Title: Xenopus tropicalis pa2g4 (MGC79578 protein)

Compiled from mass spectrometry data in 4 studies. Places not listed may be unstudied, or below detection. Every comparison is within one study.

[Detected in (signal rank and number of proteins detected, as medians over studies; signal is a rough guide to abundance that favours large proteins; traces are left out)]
- embryo: no. 71 of 1900 (1 study)
- toe tip: no. 210 of 2300 (1 study)
- toe tip with claw: no. 210 of 2100 (1 study)
- back skin: no. 330 of 2100 (1 study)
- stratum corneum: no. 140 of 290 (1 study)

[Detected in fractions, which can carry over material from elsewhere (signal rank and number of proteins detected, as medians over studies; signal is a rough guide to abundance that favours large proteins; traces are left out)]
- skin, stratum corneum: no. 280 of 1200 (1 study)